# Dmel\CG9380 (MIP09469p), Drosophila melanogaster

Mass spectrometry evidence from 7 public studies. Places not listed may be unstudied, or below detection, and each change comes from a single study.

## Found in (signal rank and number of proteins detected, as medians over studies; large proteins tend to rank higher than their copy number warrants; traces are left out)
  midgut [no. 240 of 1900 (2 studies, 180 to 310)]
  larva [no. 640 of 5100 (2 studies, 460 to 820)]
  prepupa [no. 960 of 6900 (1 study)]
  whole body [no. 1700 of 4300 (2 studies, 900 to 2500)]

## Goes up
  fat body of third instar Drosophila melanogaster larvae; POLγ exonuclease-deficient mtDNA mutator vs tamas wild-type control: 5.3-fold (n=4)

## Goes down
  dissected guts of adult female Drosophila melanogaster; P. entomophila infection (16 h) vs uninfected: 2-fold (n=5)